Sh2d1a – SH2 domain-containing protein 1A, Mus musculus

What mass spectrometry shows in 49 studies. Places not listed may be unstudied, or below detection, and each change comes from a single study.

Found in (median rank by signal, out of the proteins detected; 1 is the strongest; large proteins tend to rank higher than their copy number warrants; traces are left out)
thymus  no. 560 of 7800 (3 studies, 390 to 880)
splenic CD4+ T cells  no. 610 of 1700 (1 study)
CD4+ T cells  no. 1200 of 6100 (9 studies, middle half 1000 to 1700)
natural killer cells  no. 1100 of 4600 (2 studies, 1000 to 1100)
spleen T cells  no. 1000 of 3300 (1 study)
CD8+ T cells  no. 1500 of 6700 (10 studies, middle half 1200 to 1900)
activated T cells  no. 910 of 2300 (1 study)
activated splenocytes  no. 1500 of 5000 (1 study)
naive CD4+ T cells  no. 1200 of 3100 (1 study)
Th2 cells  no. 2000 of 7100 (1 study)
T cells  no. 2000 of 6100 (3 studies, 1800 to 2400)
Th17 cells  no. 1500 of 3100 (1 study)
naive CD8+ T cells  no. 2200 of 4700 (2 studies, 2000 to 2400)
spleen  no. 2900 of 8100 (5 studies, 2200 to 5700)
T-cell blasts  no. 2100 of 4100 (1 study)
cytotoxic T cells  no. 2900 of 6600 (5 studies, 2200 to 3300)
lymph node T cells  no. 4200 of 7000 (1 study)
blood myeloid cells  no. 4100 of 6000 (1 study)

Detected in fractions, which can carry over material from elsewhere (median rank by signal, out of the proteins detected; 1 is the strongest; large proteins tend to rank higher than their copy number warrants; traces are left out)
T-cell blasts, T-cell immunological synaptosomes  no. 990 of 3300 (1 study)

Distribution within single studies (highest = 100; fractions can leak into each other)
thymus 100, spleen 5

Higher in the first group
CD8 T cells sorted from lymph nodes of P14 TCR-transgenic mice after in vitro peptide stimulation; PD184352 (2 uM) vs no inhibitor, both GP33-stimulated for 24 h: 1.7× (n=3)
spleen of C57BL/6J mice; 4 weeks vs 1 week of age: 1.9× (n=10)
flow-sorted splenic CD4+ T cells from Plasmodium chabaudi-infected mice at day 6 of infection; activated (CD11a-positive) vs control (CD11a-negative) CD4+ T cells, in wild-type mice: 1.6× (n=3)
in vitro differentiated Th17 T cells from mouse; Stat3 S727 mutant vs wild type: 1.9× (n=4)

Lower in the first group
primary CD4+ T cells from mice transduced with an empty vector; CD3/CD28 activation for 24 h vs non-stimulated, empty vector: 1.5× (n=4)
primary CD4+ T cells from mice transduced with an empty vector; CD3/CD28 activation for 48 h vs non-stimulated, empty vector: 2.1× (n=4)
CD8+ T cells from mouse spleen expanded ex vivo; CpG ODN 1668 vs vehicle control: 1.9× (n=5)
CD8+ T cells from wild-type mice; CD3/CD28 stimulation for 48 h vs not stimulated, Foxk1 knockout: 1.8× (n=4)
naive CD4+ T cells purified from spleens of mice; 24 h activation with anti-CD3/CD28 vs resting, young mice: 2.1× (n=3)
subcutaneous white adipose tissue of male C57BL/6J mice; cold (5 °C) vs thermoneutral (30 °C), 3 weeks: quantified only in sWAT thermoneutral (n=5)

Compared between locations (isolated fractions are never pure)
Mus musculus T-cell blasts; TIS vs parental cell lysate: 2.4× higher (n=3)
Mus musculus T-cell blasts; exosomes vs parental cell lysate: 7.1× higher (n=3)
Mus musculus T-cell blasts; TIS vs parental cell lysate: 7.6× higher (n=3)
Mus musculus T-cell blasts; exosomes vs parental cell lysate: 2.9× higher (n=3)
Mus musculus; thymus vs spleen: 15× higher (n=3)